## Ccz1 CCZ1 homolog, vacuolar protein trafficking and biogenesis associated, Rattus norvegicus [A0A140UHX9]

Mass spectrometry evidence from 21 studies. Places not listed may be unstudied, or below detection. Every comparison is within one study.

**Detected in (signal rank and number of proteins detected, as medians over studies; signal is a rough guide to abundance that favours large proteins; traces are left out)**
- frontal cortex	no. 2300 of 6700 (1 study)
- liver	no. 2100 of 3900 (4 studies, 1900 to 3800)
- neurointermediate lobe of pituitary	no. 2900 of 7800 (1 study)
- hippocampus	no. 3200 of 8000 (3 studies, 2700 to 3500)
- cultured neuronal cells	no. 2800 of 6300 (1 study)
- INS-1E cells	no. 3600 of 10000 (1 study)
- NR8383 cells	no. 2900 of 6000 (1 study)
- kidney tubules	no. 2900 of 5900 (1 study)
- bone marrow mesenchymal stromal cells	no. 3300 of 7300 (1 study)
- lung	no. 3600 of 7600 (2 studies, 3100 to 4100)
- kidney	no. 3600 of 7300 (3 studies, 2200 to 4400)
- glomerulus	no. 3300 of 6200 (1 study)
- submandibular gland	no. 3000 of 4700 (1 study)
- medial prefrontal cortex	no. 3000 of 4500 (1 study)
- cortical neurons	no. 3100 of 4700 (1 study)
- cerebellar white matter	no. 3400 of 4900 (1 study)

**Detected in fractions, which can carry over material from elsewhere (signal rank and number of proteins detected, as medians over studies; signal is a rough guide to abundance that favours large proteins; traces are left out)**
- INS-1E cells, cytoplasm	no. 1700 of 6800 (1 study)
- frontal cortex, synaptosomes	no. 2000 of 6700 (1 study)

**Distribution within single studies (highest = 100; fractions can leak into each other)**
- fractions of INS-1E cells: cytoplasm 100, whole 31, membranes 16, nucleus 9

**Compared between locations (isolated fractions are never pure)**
- cytoplasm vs total lysate — Rattus norvegicus INS-1E cells — 2.3× higher (n=3)
- membrane fraction vs total lysate — Rattus norvegicus INS-1E cells — 2.5× lower (n=3)
- nucleus vs total lysate — Rattus norvegicus INS-1E cells — 3.7× lower (n=3)